Gallus gallus LOC430766, Transitional endoplasmic reticulum ATPase

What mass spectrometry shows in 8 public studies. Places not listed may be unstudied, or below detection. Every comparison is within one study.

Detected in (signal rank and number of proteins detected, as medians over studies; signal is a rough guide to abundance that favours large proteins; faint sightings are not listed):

• brain  #95 of 6300 (1 study)
• bursa of Fabricius (Gallus gallus with Reticuloendotheliosis virus)  #130 of 5600 (1 study)
• chondrogenic micromass culture  #170 of 5900 (1 study)
• liver  #210 of 5300 (1 study)
• breast muscle  #79 of 400 (1 study)
• midbrain  #2100 of 5800 (1 study)

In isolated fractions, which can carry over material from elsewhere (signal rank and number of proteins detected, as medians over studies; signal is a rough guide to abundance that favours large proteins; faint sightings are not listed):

• DT40 cells, chromatin  #820 of 4200 (1 study)

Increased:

• day 15 vs day 1 of chondrogenic culture, in chondrogenic micromass cultures from chicken embryonic limb bud chondroprogenitor cells: 1.5x (n=3)

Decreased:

• day 6 vs day 1 of chondrogenic culture, in chondrogenic micromass cultures from chicken embryonic limb bud chondroprogenitor cells: 1.6x (n=3)

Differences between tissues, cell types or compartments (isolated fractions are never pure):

• migrasomes (collagen) vs cell body, in Gallus gallus embryo cells: 1.3x lower (n=3)
• migrasomes (trypsin) vs cell body, in Gallus gallus embryo cells: 1.4x lower (n=2)